**Numbl – Numb-like protein, Mus musculus**

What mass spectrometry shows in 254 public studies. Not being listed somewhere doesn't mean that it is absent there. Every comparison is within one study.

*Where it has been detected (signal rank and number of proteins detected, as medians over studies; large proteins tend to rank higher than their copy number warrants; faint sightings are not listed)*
- kidney glomerulus  rank 570 of 8800 (1 study)
- IMG microglial cells  rank 1100 of 8100 (1 study)
- dentate gyrus  rank 770 of 3800 (2 studies, 470 to 1100)
- ovary  rank 1100 of 7900 (1 study)
- prefrontal cortex  rank 1000 of 5600 (4 studies, 810 to 2200)
- thalamus  rank 1300 of 8800 (1 study)
- hippocampal neurons  rank 1300 of 7300 (2 studies, 1100 to 1400)
- primary neurons  rank 1500 of 9200 (1 study)
- frontal cortex  rank 1200 of 5400 (2 studies, 1100 to 1200)
- glomerulus  rank 1300 of 6300 (3 studies, 920 to 2100)
- hypothalamus  rank 1300 of 6200 (6 studies, 890 to 1500)
- striatum  rank 1300 of 5400 (8 studies, middle half 990 to 1700)
- corpus callosum  rank 1300 of 5100 (2 studies, 1000 to 1500)
- cultured hippocampal neurons  rank 1200 of 4400 (1 study)
- hippocampus  rank 1200 of 4300 (40 studies, middle half 860 to 1500)
- cortex  rank 1100 of 3400 (4 studies, 670 to 1500)
- tenocytes  rank 1600 of 6200 (1 study)
- brain  rank 1400 of 4700 (44 studies, middle half 1100 to 1700)
- midbrain  rank 1500 of 5100 (1 study)
- cerebral cortex  rank 1500 of 5000 (13 studies, middle half 1000 to 1700)
- nucleus accumbens  rank 1300 of 3600 (2 studies, 1200 to 1400)
- glomeruli  rank 2200 of 9700 (1 study)
- cerebellum  rank 1800 of 6300 (6 studies, 1500 to 2400)
- nucleus pulposus  rank 1500 of 4300 (1 study)
- brainstem  rank 1700 of 5000 (2 studies, 1300 to 2000)
- mixed forebrain culture  rank 1400 of 3300 (1 study)
- olfactory bulb  rank 1700 of 5200 (2 studies, 1500 to 2000)
- MIN6 cells  rank 2200 of 8300 (1 study)
- cortical neurons  rank 1800 of 5200 (8 studies, middle half 1300 to 2200)
- cortico-hippocampal neurons  rank 1700 of 3800 (1 study)
- ventral tegmental area  rank 1600 of 3200 (1 study)
- forebrain excitatory neurons  rank 2000 of 4700 (1 study)
- hippocampal CA pyramidal cell layer  rank 1800 of 3800 (1 study)
- colon  rank 2800 of 8800 (3 studies, 2100 to 5400)
- motor cortex  rank 1400 of 2100 (1 study)
- lung fibroblasts  rank 2600 of 7100 (1 study)
- embryonic fibroblasts  rank 2700 of 6800 (13 studies, middle half 2300 to 3400)
- podocytes  rank 2800 of 7400 (1 study)
- sciatic nerve  rank 2700 of 6700 (4 studies, 2200 to 3600)
- fibroblasts  rank 3000 of 7900 (1 study)
- thoracic aorta  rank 3000 of 7900 (1 study)
- lung neutrophils  rank 2200 of 4200 (1 study)
- kidney  rank 3000 of 7900 (5 studies, 2800 to 5600)
- dorsal root ganglion  rank 3100 of 7900 (3 studies, 2800 to 4300)
- dentate gyrus granule cell layer  rank 2200 of 3700 (1 study)
- spinal cord  rank 2600 of 5300 (2 studies, 1900 to 3400)
- liver  rank 2800 of 6000 (11 studies, middle half 2500 to 3400)
- liver sinusoidal endothelial cells  rank 3000 of 6500 (1 study)
- lung  rank 3300 of 7400 (6 studies, 2200 to 5200)
- pericytes  rank 2700 of 5000 (1 study)
- retina  rank 3200 of 6700 (4 studies, 2600 to 4200)
- cortical neurons (Mus musculus with West Nile virus)  rank 2800 of 4800 (1 study)
- NIH-3T3 cells  rank 3200 of 6200 (4 studies, 2900 to 3900)
- cortical astrocytes  rank 3200 of 6500 (1 study)
- paw skin  rank 3400 of 6900 (2 studies, 2700 to 4100)
- peritoneal macrophages  rank 3400 of 6800 (1 study)
- embryo head  rank 3500 of 7400 (1 study)
- hepatoma cells  rank 3900 of 8600 (1 study)
- aorta  rank 2900 of 4600 (2 studies)
- spermatocytes  rank 3600 of 7000 (1 study)
- pancreatic islets  rank 3300 of 5900 (1 study)
- calvarial osteoblasts  rank 3000 of 4800 (1 study)
- primary myoblasts  rank 3300 of 6000 (1 study)
- C2C12 cells  rank 3800 of 7200 (1 study)
- microglia  rank 3700 of 7000 (5 studies, 1100 to 4400)
- spinal cord stem cell cultures  rank 4000 of 7700 (1 study)
- spermatogonia  rank 3900 of 7300 (1 study)
- muscle stem cells  rank 3800 of 6900 (1 study)
- thymus  rank 4200 of 8000 (1 study)
- small cell lung cancer cells  rank 3600 of 5700 (1 study)
- forebrain  rank 4300 of 7600 (1 study)
- mast cells  rank 4100 of 6600 (1 study)
- subcutaneous white adipose tissue  rank 4200 of 6100 (1 study)
- B16-F10 cells  rank 4700 of 7400 (1 study)
- skeletal muscle  rank 4800 of 7500 (2 studies, 4200 to 5400)
- embryonic stem cells  rank 4900 of 7200 (3 studies, 3600 to 4900)
- testis  rank 5500 of 8900 (2 studies, 4000 to 7000)
- spinal cord macrophages  rank 5600 of 8400 (1 study)

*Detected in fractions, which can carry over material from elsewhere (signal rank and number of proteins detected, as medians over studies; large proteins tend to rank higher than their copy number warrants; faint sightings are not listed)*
- cerebral cortex, synaptic fraction  rank 320 of 1700 (1 study)
- brain, synaptoneurosomes  rank 760 of 4300 (1 study)
- hippocampus, P2 membrane fraction  rank 630 of 2900 (1 study)
- hippocampus, synaptosomes  rank 840 of 4900 (4 studies, 660 to 2200)
- brain microvessels, microvascular fragments  rank 1300 of 9100 (1 study)
- cerebral cortex, synaptoneurosomes  rank 1400 of 8600 (1 study)
- brain, membranes  rank 960 of 3700 (2 studies, 750 to 1200)
- cortical neuron neurites, neurites  rank 1100 of 4500 (1 study)
- cerebral cortex, synaptosomes  rank 1600 of 6400 (2 studies, 940 to 2200)
- cortical neuron soma, soma  rank 1500 of 5800 (1 study)
- hippocampus, cytosol  rank 1900 of 7800 (1 study)
- cerebral cortex, cytosol  rank 2400 of 8200 (1 study)

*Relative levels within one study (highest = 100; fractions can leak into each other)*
- brain 100, kidney 22, liver 17
- brain 100, liver 30, kidney 28
- brain 100, subcutaneous white adipose tissue 15, gonadal adipose tissue 13, lung 10, down to large intestine 8
- dorsal spinal cord 100, sciatic nerve 76, dorsal root ganglion 75, paw skin 44
- hippocampus 100, frontal cortex 100, septum 83, striatum 78, down to cerebellum 30

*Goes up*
- 10 uM H2O2 for 0.5 h vs untreated — mouse 661W photoreceptor-derived cells — 1.5-fold (n=3)
- 50 uM H2O2 for 12 h vs untreated — mouse 661W photoreceptor-derived cells — 1.8-fold (n=3)
- D-alpha-hydroxybutyrate vs control — activated CD8+ T cells isolated from spleen and lymph nodes of mice — quantified only in DAHB (n=3)
- 50 nM rapamycin (40 h) vs DMSO in Ctu1 knockout cells — mouse EPP2 pancreatic cancer cells with doxycycline-induced Cas9 — 1.7-fold (n=5)
- 50 nM rapamycin (40 h) vs DMSO in Elp3 knockout cells — mouse EPP2 pancreatic cancer cells with doxycycline-induced Cas9 — 1.9-fold (n=5)
- medium from Atg7 knockout adipocytes vs medium from wild type adipocytes, both on high-fat diet — medium conditioned for 24 h by gonadal white adipose tissue adipocytes from high-fat-diet-fed mice — 2.4-fold (n=4)
- osmotic stress (sucrose 450 mosm/L, 24 h) vs control medium, both mock transfected — mouse embryonic fibroblast (MEF) cells — 6.5-fold (n=5)
- tirapazamine-resistant subline (kept in 5 µM tirapazamine) vs parental line — mouse MH22a hepatoma cells — 1.6-fold (n=3)
- IFN-γ activation vs resting — phagosomes isolated from RAW264.7 mouse macrophages — 1.9-fold (n=3)
- dietary restriction vs ad libitum feeding — small intestinal crypts of young mice — 1.5-fold (n=4)

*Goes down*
- Kdm5b knockout pool vs wild type — immortalized adult-derived mouse microglial (IMG) cells — 1.7-fold (n=3)
- fast food-mimicking diet vs low-fat diet, both at 22 °C for 16 weeks — liver of adult male mice — 1.6-fold (n=6)
- Ndufs4 knockout vs non-targeting control — allograft tumors of mouse melanoma cells grown in C57BL/6 mice — 1.5-fold (n=4)
- APP NL-G-F knock-in vs wild type, 12 months old — CD11b-positive microglia isolated from cerebrum of mice — 2-fold (n=3)
- glutamatergic neuron-specific Fbxo7 knockout vs wild type — synaptic membrane fraction from striatum of mice — 2.2-fold (n=3)

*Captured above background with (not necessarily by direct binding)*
- TH-Cre;Rosa26-TurboID biotinylated-protein pull-down vs wild-type without TurboID — streptavidin pull-downs from brainstem of adult mice — 4.2-fold (n=3)
- AP-2 alpha immunoprecipitation vs control IgG immunoprecipitation — anti-AP-2 alpha and control IgG immunoprecipitates from cerebellum of 8-week-old wild-type mice — quantified only in AP-2 alpha IP (n=4)
- BIN1 isoform 1-TurboID vs cytosolic TurboID proximity labeling — streptavidin pull-downs of TurboID-biotinylated proteins from hippocampus-cortex of adult C57BL/6J mice expressing TurboID in neurons after 5 days of biotin in drinking water — 2.2-fold (n=9)
- Advillin-Cre TurboID vs Cre-negative control, both given biotin water — streptavidin pull-downs from plantar paw skin of adult mice fed biotin water — 3-fold (n=9)
- APEX2 labeling vs APEX2-negative control — streptavidin pull-downs from striatum of adult mice with APEX2 expressed in dopaminergic neurons — 10-fold (n=4)

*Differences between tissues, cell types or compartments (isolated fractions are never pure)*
- cerebellum vs hippocampus, males — Mus musculus synaptic membranes — 2.9-fold lower (n=4)
- cerebellum vs frontal cortex — Mus musculus — 3.4-fold lower (n=8)
- kidney vs brain — Mus musculus — 4.6-fold lower (n=2)
- kidney vs brain — Mus musculus — 3.7-fold lower (n=2)
- liver vs brain — Mus musculus — 6-fold lower (n=2)
- liver vs brain — Mus musculus — 3.4-fold lower (n=2)
- nucleus vs cytosol — mouse neural stem cells — 1.7-fold higher (n=4)

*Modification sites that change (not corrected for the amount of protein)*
- S228 phosphorylation (O08919): 32 °C vs 37 °C, both in 350 mOsm/l medium — quiescent primary lung fibroblasts from mice, grown to confluence in culture — 1.9-fold higher (n=2)
- S263 phosphorylation (O08919): low dose SKF vs vehicle — striatum of mice — 8.1-fold lower (n=4)
- S324 phosphorylation (O08919): P301S (PS19) tauopathy model vs wild type — brain (anterior left hemisphere) of mice — 2.1-fold higher (n=4)